## MYH9.10 (Protein kinase family protein), Arabidopsis thaliana

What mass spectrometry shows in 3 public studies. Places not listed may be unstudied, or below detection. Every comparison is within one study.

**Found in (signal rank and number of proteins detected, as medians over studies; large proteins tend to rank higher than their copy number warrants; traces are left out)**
whole plant  #3900 of 10000 (1 study)
seed  #5300 of 7800 (1 study)

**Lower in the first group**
seeds of Arabidopsis thaliana accession Cvi-0 vs seeds of Arabidopsis thaliana accession Col-0 | Cvi-0 vs Col-0, imbibed seeds, monosomal fraction | 4.8-fold (n=3)